# Rbsn – Rabenosyn, RAB effector, Rattus norvegicus

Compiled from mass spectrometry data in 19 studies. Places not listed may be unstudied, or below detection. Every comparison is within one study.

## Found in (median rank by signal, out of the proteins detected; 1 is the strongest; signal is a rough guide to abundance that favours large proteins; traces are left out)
• INS-1E cells	no. 2900 of 10000 (1 study)
• hippocampus	no. 2600 of 6800 (4 studies, 2100 to 4300)
• medial prefrontal cortex	no. 2200 of 4500 (1 study)
• spinal cord	no. 2900 of 6700 (2 studies, 1700 to 4000)
• glomerulus	no. 2900 of 6200 (1 study)
• frontal cortex	no. 2900 of 5800 (2 studies, 2500 to 3200)
• neurointermediate lobe of pituitary	no. 3400 of 7000 (1 study)
• nucleus accumbens	no. 3300 of 5900 (2 studies, 2400 to 4100)
• trigeminal ganglion	no. 3000 of 4800 (1 study)
• cortical neurons	no. 3100 of 4700 (1 study)
• kidney tubules	no. 3600 of 5900 (1 study)
• cerebellar white matter	no. 3400 of 4900 (1 study)
• NR8383 cells	no. 4000 of 6000 (1 study)
• heart primordium	no. 4600 of 7200 (1 study)
• primitive heart tube	no. 4900 of 7100 (1 study)

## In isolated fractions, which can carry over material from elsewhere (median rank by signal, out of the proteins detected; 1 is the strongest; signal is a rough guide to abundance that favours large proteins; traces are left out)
• INS-1E cells, cytoplasm	no. 1500 of 6800 (1 study)

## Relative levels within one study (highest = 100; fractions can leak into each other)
• fractions of INS-1E cells: cytoplasm 100, whole 36, membranes 7, nucleus 3

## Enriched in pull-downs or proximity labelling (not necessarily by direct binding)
• TTBK2 pull-down vs GFP control — streptavidin pull-downs of biotinylated proteins from cultured rat cortical neurons expressing BioID2 fusions — quantified only in TTBK2 bait (n=3)

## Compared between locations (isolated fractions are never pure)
• cytoplasm vs total lysate — Rattus norvegicus INS-1E cells — 2.1-fold higher (n=3)
• membrane fraction vs total lysate — Rattus norvegicus INS-1E cells — 6.2-fold lower (n=3)
• nucleus vs total lysate — Rattus norvegicus INS-1E cells — 11-fold lower (n=3)

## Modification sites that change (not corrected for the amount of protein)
• S214 phosphorylation (D3ZL11): hyperosmotic stress vs untreated — differentiated rat L6 myotubes — 2-fold higher (n=3)
• S218 phosphorylation (D3ZL11): hyperosmotic stress vs untreated — differentiated rat L6 myotubes — 1.8-fold higher (n=3)
• S225 phosphorylation (D3ZL11): hyperosmotic stress vs untreated — differentiated rat L6 myotubes — 2.5-fold lower (n=3)